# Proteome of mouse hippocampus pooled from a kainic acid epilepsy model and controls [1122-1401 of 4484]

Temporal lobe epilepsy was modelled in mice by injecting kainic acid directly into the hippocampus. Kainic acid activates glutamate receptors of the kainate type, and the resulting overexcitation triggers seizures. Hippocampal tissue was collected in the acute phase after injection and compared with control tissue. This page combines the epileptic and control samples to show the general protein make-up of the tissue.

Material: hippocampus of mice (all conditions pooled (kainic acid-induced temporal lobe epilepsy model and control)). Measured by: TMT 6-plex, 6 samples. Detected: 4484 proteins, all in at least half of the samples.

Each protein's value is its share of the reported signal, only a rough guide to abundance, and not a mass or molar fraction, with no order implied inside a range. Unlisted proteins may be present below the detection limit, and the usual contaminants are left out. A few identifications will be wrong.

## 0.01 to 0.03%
{"Symbol": "Abcd3", "Name": "ATP-binding cassette sub-family D member 3"}
{"Symbol": "Acat2", "Name": "Acetyl-CoA acetyltransferase, cytosolic"}
{"Symbol": "Acot13", "Name": "Acyl-coenzyme A thioesterase 13"}
{"Symbol": "Acsl3", "Name": "Fatty acid CoA ligase Acsl3"}
{"Symbol": "Acss1", "Name": "Acetyl-coenzyme A synthetase 2-like, mitochondrial"}
{"Symbol": "Actc1", "Name": "Actin, alpha cardiac muscle 1"}
{"Symbol": "Acyp1", "Name": "Acylphosphatase-1"}
{"Symbol": "Adcy9", "Name": "Adenylate cyclase type 9"}
{"Symbol": "Adss1", "Name": "Adenylosuccinate synthetase isozyme 1"}
{"Symbol": "Agk", "Name": "Acylglycerol kinase, mitochondrial"}
{"Symbol": "Ahsa1", "Name": "Activator of 90 kDa heat shock protein ATPase homolog 1"}
{"Symbol": "Aimp1", "Name": "Aminoacyl tRNA synthase complex-interacting multifunctional protein 1"}
{"Symbol": "Ajm1", "Name": "Apical junction component 1 homolog"}
{"Symbol": "Akap5", "Name": "A-kinase anchor protein 5"}
{"Symbol": "Alyref", "Name": "THO complex subunit 4"}
{"Symbol": "Anp32a", "Name": "Acidic leucine-rich nuclear phosphoprotein 32 family member A"}
{"Symbol": "Apoo", "Name": "MICOS complex subunit Mic26"}
{"Symbol": "Arf3/Arf1", "Name": "ADP-ribosylation factor 3"}
{"Symbol": "Arhgap35", "Name": "Rho GTPase-activating protein 35"}
{"Symbol": "Armc6", "Name": "Armadillo repeat-containing protein 6"}
{"Symbol": "Arpc3", "Name": "Actin-related protein 2/3 complex subunit 3"}
{"Symbol": "Asah1", "Name": "Acid ceramidase"}
{"Symbol": "Atl2", "Name": "Atlastin-2"}
{"Symbol": "Atp1b3", "Name": "Sodium/potassium-transporting ATPase subunit beta-3"}
{"Symbol": "Atp9a", "Name": "Probable phospholipid-transporting ATPase IIA"}
{"Symbol": "Bcl2l13", "Name": "Bcl-2-like protein 13"}
{"Symbol": "Btbd17", "Name": "BTB/POZ domain-containing protein 17"}
{"Symbol": "Ca1", "Name": "Carbonic anhydrase 1"}
{"Symbol": "Ca2", "Name": "Carbonic anhydrase 2"}
{"Symbol": "Cacna2d3", "Name": "Voltage-dependent calcium channel subunit alpha-2/delta-3"}
{"Symbol": "Cadm4", "Name": "Cell adhesion molecule 4"}
{"Symbol": "Camk1d", "Name": "Calcium/calmodulin-dependent protein kinase type 1D"}
{"Symbol": "Capn1", "Name": "Calpain-1 catalytic subunit"}
{"Symbol": "Capza2", "Name": "F-actin-capping protein subunit alpha-2"}
{"Symbol": "Cbr1", "Name": "Carbonyl reductase [NADPH] 1"}
{"Symbol": "Ccdc177", "Name": "Coiled-coil domain-containing protein 177"}
{"Symbol": "Ccdc88a", "Name": "Girdin"}
{"Symbol": "Cdc42", "Name": "Cell division control protein 42 homolog"}
{"Symbol": "Cdkn1b", "Name": "Cyclin-dependent kinase inhibitor 1B"}
{"Symbol": "Chordc1", "Name": "Cysteine and histidine-rich domain-containing protein 1"}
{"Symbol": "Cisd1", "Name": "CDGSH iron-sulfur domain-containing protein 1"}
{"Symbol": "Clic4", "Name": "Chloride intracellular channel protein 4"}
{"Symbol": "Clstn1", "Name": "Calsyntenin-1"}
{"Symbol": "Clybl", "Name": "Citramalyl-CoA lyase, mitochondrial"}
{"Symbol": "Cmpk1", "Name": "UMP-CMP kinase"}
{"Symbol": "Cmpk2", "Name": "UMP-CMP kinase 2, mitochondrial"}
{"Symbol": "Cnbp", "Name": "CCHC-type zinc finger nucleic acid binding protein"}
{"Symbol": "Cnrip1", "Name": "CB1 cannabinoid receptor-interacting protein 1"}
{"Symbol": "Cntn4", "Name": "Contactin-4"}
{"Symbol": "Cops6", "Name": "COP9 signalosome complex subunit 6"}
{"Symbol": "Cox7c", "Name": "Cytochrome c oxidase subunit 7C, mitochondrial"}
{"Symbol": "Cpne5", "Name": "Copine-5"}
{"Symbol": "Cpsf7", "Name": "Cleavage and polyadenylation specificity factor subunit 7"}
{"Symbol": "Cryz", "Name": "Quinone oxidoreductase"}
{"Symbol": "Ctnnd2", "Name": "Catenin delta-2"}
{"Symbol": "Cul2", "Name": "Cullin-2"}
{"Symbol": "Cyb5r3", "Name": "NADH-cytochrome b5 reductase 3"}
{"Symbol": "Cyp46a1", "Name": "Cholesterol 24-hydroxylase"}
{"Symbol": "Dclk2", "Name": "Serine/threonine-protein kinase DCLK2"}
{"Symbol": "Ddah2", "Name": "Putative hydrolase DDAH2"}
{"Symbol": "Ddost", "Name": "Dolichyl-diphosphooligosaccharide--protein glycosyltransferase 48 kDa subunit"}
{"Symbol": "Ddx17", "Name": "Probable ATP-dependent RNA helicase DDX17"}
{"Symbol": "Diras2", "Name": "GTP-binding protein Di-Ras2"}
{"Symbol": "Dlgap4", "Name": "Disks large-associated protein 4"}
{"Symbol": "Dnajb1", "Name": "DnaJ homolog subfamily B member 1"}
{"Symbol": "Dnpep", "Name": "Aspartyl aminopeptidase"}
{"Symbol": "Dock3", "Name": "Dedicator of cytokinesis protein 3"}
{"Symbol": "Dock9", "Name": "Dedicator of cytokinesis protein 9"}
{"Symbol": "Dync1i1", "Name": "Cytoplasmic dynein 1 intermediate chain 1"}
{"Symbol": "Eci1", "Name": "Enoyl-CoA delta isomerase 1, mitochondrial"}
{"Symbol": "Eci2", "Name": "Enoyl-CoA delta isomerase 2"}
{"Symbol": "Eef1b", "Name": "Elongation factor 1-beta"}
{"Symbol": "Efr3b", "Name": "Protein EFR3 homolog B"}
{"Symbol": "Ehd1", "Name": "EH domain-containing protein 1"}
{"Symbol": "Eif2s2", "Name": "Eukaryotic translation initiation factor 2 subunit 2"}
{"Symbol": "Eif3e", "Name": "Eukaryotic translation initiation factor 3 subunit E"}
{"Symbol": "Eif5", "Name": "Eukaryotic translation initiation factor 5"}
{"Symbol": "Eloc", "Name": "Elongin-C"}
{"Symbol": "Emc1", "Name": "ER membrane protein complex subunit 1"}
{"Symbol": "Enah", "Name": "Protein enabled homolog"}
{"Symbol": "Enpp6", "Name": "Glycerophosphocholine cholinephosphodiesterase ENPP6"}
{"Symbol": "Ensa", "Name": "Alpha-endosulfine"}
{"Symbol": "Erc1", "Name": "ELKS/Rab6-interacting/CAST family member 1"}
{"Symbol": "Erp44", "Name": "Endoplasmic reticulum resident protein 44"}
{"Symbol": "Esd", "Name": "S-formylglutathione hydrolase"}
{"Symbol": "Exoc7", "Name": "Exocyst complex component 7"}
{"Symbol": "Exog", "Name": "Nuclease EXOG, mitochondrial"}
{"Symbol": "Fam136a", "Name": "Protein FAM136A"}
{"Symbol": "Fam98b", "Name": "Protein FAM98B"}
{"Symbol": "Fdps", "Name": "Farnesyl pyrophosphate synthase"}
{"Symbol": "Fgb", "Name": "Fibrinogen beta chain"}
{"Symbol": "Fkbp2", "Name": "Peptidyl-prolyl cis-trans isomerase FKBP2"}
{"Symbol": "Fmnl2", "Name": "Formin-like protein 2"}
{"Symbol": "Fsd1", "Name": "Fibronectin type III and SPRY domain-containing protein 1"}
{"Symbol": "Fxr1", "Name": "RNA-binding protein FXR1"}
{"Symbol": "Gak", "Name": "Cyclin-G-associated kinase"}
{"Symbol": "Gc", "Name": "Vitamin D-binding protein"}
{"Symbol": "Gcn1", "Name": "Stalled ribosome sensor GCN1"}
{"Symbol": "Gdap1l1", "Name": "Ganglioside-induced differentiation-associated protein 1-like 1"}
{"Symbol": "Gmpr", "Name": "GMP reductase 1"}
{"Symbol": "Gnai1", "Name": "Guanine nucleotide-binding protein G(i) subunit alpha-1"}
{"Symbol": "Gnas", "Name": "Guanine nucleotide-binding protein G(s) subunit alpha isoforms short"}
{"Symbol": "Gnb4", "Name": "Guanine nucleotide-binding protein subunit beta-4"}
{"Symbol": "Gng12", "Name": "Guanine nucleotide-binding protein G(I)/G(S)/G(O) subunit gamma-12"}
{"Symbol": "Gng2", "Name": "Guanine nucleotide-binding protein G(I)/G(S)/G(O) subunit gamma-2"}
{"Symbol": "Gng7", "Name": "Guanine nucleotide-binding protein G(I)/G(S)/G(O) subunit gamma-7"}
{"Symbol": "Gorasp2", "Name": "Golgi reassembly-stacking protein 2"}
{"Symbol": "Gps1", "Name": "COP9 signalosome complex subunit 1"}
{"Symbol": "Gpsm1", "Name": "G-protein-signaling modulator 1"}
{"Symbol": "Gria1", "Name": "Glutamate receptor 1"}
{"Symbol": "Grin2b", "Name": "Glutamate receptor ionotropic, NMDA 2B"}
{"Symbol": "Grm1", "Name": "Metabotropic glutamate receptor 1"}
{"Symbol": "Gstk1", "Name": "Glutathione S-transferase kappa 1"}
{"Symbol": "Guk1", "Name": "Guanylate kinase"}
{"Symbol": "H1-0", "Name": "Histone H1.0"}
{"Symbol": "Hcn2", "Name": "Potassium/sodium hyperpolarization-activated cyclic nucleotide-gated channel 2"}
{"Symbol": "Hibadh", "Name": "3-hydroxyisobutyrate dehydrogenase, mitochondrial"}
{"Symbol": "Hint2", "Name": "Adenosine 5'-monophosphoramidase HINT2"}
{"Symbol": "Hnmt", "Name": "Histamine N-methyltransferase"}
{"Symbol": "Hnrnpab", "Name": "Heterogeneous nuclear ribonucleoprotein A/B"}
{"Symbol": "Hnrnpf", "Name": "Heterogeneous nuclear ribonucleoprotein F"}
{"Symbol": "Hpca", "Name": "Neuron-specific calcium-binding protein hippocalcin"}
{"Symbol": "Ide", "Name": "Insulin-degrading enzyme"}
{"Symbol": "Ilf3", "Name": "Interleukin enhancer-binding factor 3"}
{"Symbol": "Isoc2a", "Name": "Isochorismatase domain-containing protein 2A"}
{"Symbol": "Itgav", "Name": "Integrin alpha-V"}
{"Symbol": "Kctd12", "Name": "BTB/POZ domain-containing protein KCTD12"}
{"Symbol": "Kctd16", "Name": "BTB/POZ domain-containing protein KCTD16"}
{"Symbol": "Kdsr", "Name": "3-ketodihydrosphingosine reductase"}
{"Symbol": "Kif3a", "Name": "Kinesin-like protein KIF3A"}
{"Symbol": "Klc2", "Name": "Kinesin light chain 2"}
{"Symbol": "Kng1", "Name": "Kininogen-1"}
{"Symbol": "Lgi3", "Name": "Leucine-rich repeat LGI family member 3"}
{"Symbol": "Lin7a", "Name": "Protein lin-7 homolog A"}
{"Symbol": "Lingo1", "Name": "Leucine-rich repeat and immunoglobulin-like domain-containing nogo receptor-interacting protein 1"}
{"Symbol": "Lman2", "Name": "Vesicular integral-membrane protein VIP36"}
{"Symbol": "Lnpep", "Name": "Leucyl-cystinyl aminopeptidase"}
{"Symbol": "Lrrc47", "Name": "Leucine-rich repeat-containing protein 47"}
{"Symbol": "Lrrc7", "Name": "Leucine-rich repeat-containing protein 7"}
{"Symbol": "Macroh2a2", "Name": "Core histone macro-H2A.2"}
{"Symbol": "Map1s", "Name": "Microtubule-associated protein 1S"}
{"Symbol": "Mical3", "Name": "[F-actin]-monooxygenase MICAL3"}
{"Symbol": "Micos13", "Name": "MICOS complex subunit MIC13"}
{"Symbol": "Micu3", "Name": "Calcium uptake protein 3, mitochondrial"}
{"Symbol": "Mlf2", "Name": "Myeloid leukemia factor 2"}
{"Symbol": "Mob4", "Name": "MOB-like protein phocein"}
{"Symbol": "Mras", "Name": "Ras-related protein M-Ras"}
{"Symbol": "Mrps9", "Name": "Small ribosomal subunit protein uS9m"}
{"Symbol": "Mug1", "Name": "Murinoglobulin-1"}
{"Symbol": "Nadk2", "Name": "NAD kinase 2, mitochondrial"}
{"Symbol": "Nae1", "Name": "NEDD8-activating enzyme E1 regulatory subunit"}
{"Symbol": "Napa", "Name": "Alpha-soluble NSF attachment protein"}
{"Symbol": "Nckipsd", "Name": "NCK-interacting protein with SH3 domain"}
{"Symbol": "Ncs1", "Name": "Neuronal calcium sensor 1"}
{"Symbol": "Ndrg4", "Name": "Protein NDRG4"}
{"Symbol": "Ndufa12", "Name": "NADH dehydrogenase [ubiquinone] 1 alpha subcomplex subunit 12"}
{"Symbol": "Ndufb9", "Name": "NADH dehydrogenase [ubiquinone] 1 beta subcomplex subunit 9"}
{"Symbol": "Nit2", "Name": "Omega-amidase NIT2"}
{"Symbol": "Nomo1", "Name": "BOS complex subunit NOMO1"}
{"Symbol": "Numa1", "Name": "Nuclear mitotic apparatus protein 1"}
{"Symbol": "Numbl", "Name": "Numb-like protein"}
{"Symbol": "Oat", "Name": "Ornithine aminotransferase, mitochondrial"}
{"Symbol": "Padi2", "Name": "Protein-arginine deiminase type-2"}
{"Symbol": "Pafah1b2", "Name": "Platelet-activating factor acetylhydrolase IB subunit alpha2"}
{"Symbol": "Pck2", "Name": "Phosphoenolpyruvate carboxykinase [GTP], mitochondrial"}
{"Symbol": "Pde10a", "Name": "cAMP and cAMP-inhibited cGMP 3',5'-cyclic phosphodiesterase 10A"}
{"Symbol": "Pfas", "Name": "Phosphoribosylformylglycinamidine synthase"}
{"Symbol": "Pgrmc1", "Name": "Membrane-associated progesterone receptor component 1"}
{"Symbol": "Picalm", "Name": "Phosphatidylinositol-binding clathrin assembly protein"}
{"Symbol": "Pip4k2c", "Name": "Phosphatidylinositol 5-phosphate 4-kinase type-2 gamma"}
{"Symbol": "Pitpnb", "Name": "Phosphatidylinositol transfer protein beta isoform"}
{"Symbol": "Pkp4", "Name": "Plakophilin-4"}
{"Symbol": "Plaa", "Name": "Phospholipase A-2-activating protein"}
{"Symbol": "Plg", "Name": "Plasminogen"}
{"Symbol": "Plxna1", "Name": "Plexin-A1"}
{"Symbol": "Pmm2", "Name": "Phosphomannomutase 2"}
{"Symbol": "Ppia", "Name": "Peptidyl-prolyl cis-trans isomerase A"}
{"Symbol": "Ppp3cb", "Name": "Serine/threonine-protein phosphatase 2B catalytic subunit beta isoform"}
{"Symbol": "Ppt1", "Name": "Palmitoyl-protein thioesterase 1"}
{"Symbol": "Prkacb", "Name": "cAMP-dependent protein kinase catalytic subunit beta"}
{"Symbol": "Prmt5", "Name": "Protein arginine N-methyltransferase 5"}
{"Symbol": "Prph", "Name": "Peripherin"}
{"Symbol": "Prune1", "Name": "Exopolyphosphatase PRUNE1"}
{"Symbol": "Psma2", "Name": "Proteasome subunit alpha type-2"}
{"Symbol": "Psma5", "Name": "Proteasome subunit alpha type-5"}
{"Symbol": "Psmb3", "Name": "Proteasome subunit beta type-3"}
{"Symbol": "Psmb7", "Name": "Proteasome subunit beta type-7"}
{"Symbol": "Psmd6", "Name": "26S proteasome non-ATPase regulatory subunit 6"}
{"Symbol": "Ptprd", "Name": "Receptor-type tyrosine-protein phosphatase delta"}
{"Symbol": "Qars1", "Name": "Glutamine--tRNA ligase"}
{"Symbol": "Rab35", "Name": "Ras-related protein Rab-35"}
{"Symbol": "Rab39b", "Name": "Ras-related protein Rab-39B"}
{"Symbol": "Rabgap1", "Name": "Rab GTPase-activating protein 1"}
{"Symbol": "Rangap1", "Name": "Ran GTPase-activating protein 1"}
{"Symbol": "Rap1gap2", "Name": "Rap1 GTPase-activating protein 2"}
{"Symbol": "Rap2b", "Name": "Ras-related protein Rap-2b"}
{"Symbol": "Rcn2", "Name": "Reticulocalbin-2"}
{"Symbol": "Relch", "Name": "RAB11-binding protein RELCH"}
{"Symbol": "Rftn2", "Name": "Raftlin-2"}
{"Symbol": "Rhog", "Name": "Rho-related GTP-binding protein RhoG"}
{"Symbol": "Rmdn3", "Name": "Regulator of microtubule dynamics protein 3"}
{"Symbol": "Rnf14", "Name": "E3 ubiquitin-protein ligase RNF14"}
{"Symbol": "Rpl13a", "Name": "Large ribosomal subunit protein uL13"}
{"Symbol": "Rpl24", "Name": "Large ribosomal subunit protein eL24"}
{"Symbol": "Rpl31", "Name": "Large ribosomal subunit protein eL31"}
{"Symbol": "Rpl35a", "Name": "Large ribosomal subunit protein eL33"}
{"Symbol": "Rpl7", "Name": "Large ribosomal subunit protein uL30"}
{"Symbol": "Rps11", "Name": "Small ribosomal subunit protein uS17"}
{"Symbol": "Rps29", "Name": "Small ribosomal subunit protein uS14"}
{"Symbol": "Rps5", "Name": "Small ribosomal subunit protein uS7"}
{"Symbol": "Rps8", "Name": "Small ribosomal subunit protein eS8"}
{"Symbol": "Rpsa", "Name": "Small ribosomal subunit protein uS2"}
{"Symbol": "Ruvbl2", "Name": "RuvB-like 2"}
{"Symbol": "Sap18", "Name": "Histone deacetylase complex subunit SAP18"}
{"Symbol": "Sbds", "Name": "Ribosome maturation protein SBDS"}
{"Symbol": "Scai", "Name": "Protein SCAI"}
{"Symbol": "Scamp3", "Name": "Secretory carrier-associated membrane protein 3"}
{"Symbol": "Scp2", "Name": "Sterol carrier protein 2"}
{"Symbol": "Scrn3", "Name": "Secernin-3"}
{"Symbol": "Sec14l2", "Name": "SEC14-like protein 2"}
{"Symbol": "Sec31a", "Name": "Protein transport protein Sec31A"}
{"Symbol": "Selenbp1/Selenbp2", "Name": "Methanethiol oxidase"}
{"Symbol": "Septin11", "Name": "Septin-11"}
{"Symbol": "Sf3b1", "Name": "Splicing factor 3B subunit 1"}
{"Symbol": "Sf3b3", "Name": "Splicing factor 3B subunit 3"}
{"Symbol": "Sh3gl1", "Name": "Endophilin-A2"}
{"Symbol": "Skt", "Name": "Sickle tail protein"}
{"Symbol": "Slc25a1", "Name": "Tricarboxylate transport protein, mitochondrial"}
{"Symbol": "Slc2a3", "Name": "Solute carrier family 2, facilitated glucose transporter member 3"}
{"Symbol": "Slc9a1", "Name": "Sodium/hydrogen exchanger 1"}
{"Symbol": "Slmap", "Name": "Sarcolemmal membrane-associated protein"}
{"Symbol": "Smap1", "Name": "Stromal membrane-associated protein 1"}
{"Symbol": "Snta1", "Name": "Alpha-1-syntrophin"}
{"Symbol": "Snx12", "Name": "Sorting nexin-12"}
{"Symbol": "Snx27", "Name": "Sorting nexin-27"}
{"Symbol": "Sord", "Name": "Sorbitol dehydrogenase"}
{"Symbol": "Sparcl1", "Name": "SPARC-like protein 1"}
{"Symbol": "Srp68", "Name": "Signal recognition particle subunit SRP68"}
{"Symbol": "Srpk2", "Name": "SRSF protein kinase 2"}
{"Symbol": "Srrt", "Name": "Serrate RNA effector molecule homolog"}
{"Symbol": "Srsf4", "Name": "Serine/arginine-rich splicing factor 4"}
{"Symbol": "Stam", "Name": "Signal transducing adapter molecule 1"}
{"Symbol": "Strn4", "Name": "Striatin-4"}
{"Symbol": "Stx12", "Name": "Syntaxin-12"}
{"Symbol": "Synpr", "Name": "Synaptoporin"}
{"Symbol": "Taok1", "Name": "Serine/threonine-protein kinase TAO1"}
{"Symbol": "Tars3", "Name": "Threonine--tRNA ligase 2, cytoplasmic"}
{"Symbol": "Tbc1d24", "Name": "TBC1 domain family member 24"}
{"Symbol": "Tbca", "Name": "Tubulin-specific chaperone A"}
{"Symbol": "Tbcd", "Name": "Tubulin-specific chaperone D"}
{"Symbol": "Tcea1", "Name": "Transcription elongation factor A protein 1"}
{"Symbol": "Tecr", "Name": "Very-long-chain enoyl-CoA reductase"}
{"Symbol": "Them4", "Name": "Acyl-coenzyme A thioesterase THEM4"}
{"Symbol": "Thy1", "Name": "Thy-1 membrane glycoprotein"}
{"Symbol": "Timm13", "Name": "Mitochondrial import inner membrane translocase subunit Tim13"}
{"Symbol": "Timm9", "Name": "Mitochondrial import inner membrane translocase subunit Tim9"}
{"Symbol": "Tjp2", "Name": "Tight junction protein 2"}
{"Symbol": "Tmem30a", "Name": "Cell cycle control protein 50A"}
{"Symbol": "Trim28", "Name": "Transcription intermediary factor 1-beta"}
{"Symbol": "Trim3", "Name": "Tripartite motif-containing protein 3"}
{"Symbol": "Tsn", "Name": "Translin"}
{"Symbol": "Txn", "Name": "Thioredoxin"}
{"Symbol": "Txnl1", "Name": "Thioredoxin-like protein 1"}
{"Symbol": "Txnrd1", "Name": "Thioredoxin reductase 1, cytoplasmic"}
{"Symbol": "Txnrd2", "Name": "Thioredoxin reductase 2, mitochondrial"}
{"Symbol": "Uba6", "Name": "Ubiquitin-like modifier-activating enzyme 6"}
{"Symbol": "Ubxn6", "Name": "UBX domain-containing protein 6"}
{"Symbol": "Uchl3", "Name": "Ubiquitin carboxyl-terminal hydrolase isozyme L3"}
{"Symbol": "Uchl5", "Name": "Ubiquitin carboxyl-terminal hydrolase isozyme L5"}
{"Symbol": "Ufd1", "Name": "Ubiquitin recognition factor in ER-associated degradation protein 1"}
{"Symbol": "Vat1", "Name": "Synaptic vesicle membrane protein VAT-1 homolog"}
{"Symbol": "Vps26b", "Name": "Vacuolar protein sorting-associated protein 26B"}
{"Symbol": "Vps45", "Name": "Vacuolar protein sorting-associated protein 45"}
{"Symbol": "Vps53", "Name": "Vacuolar protein sorting-associated protein 53 homolog"}
{"Symbol": "Vta1", "Name": "Vacuolar protein sorting-associated protein VTA1 homolog"}
{"Symbol": "Vwa8", "Name": "von Willebrand factor A domain-containing protein 8"}
{"Symbol": "Wbp2", "Name": "WW domain-binding protein 2"}
{"Symbol": "Xpnpep1", "Name": "Xaa-Pro aminopeptidase 1"}
{"Symbol": "Xpo7", "Name": "Exportin-7"}
{"Symbol": "Ykt6", "Name": "Synaptobrevin homolog YKT6"}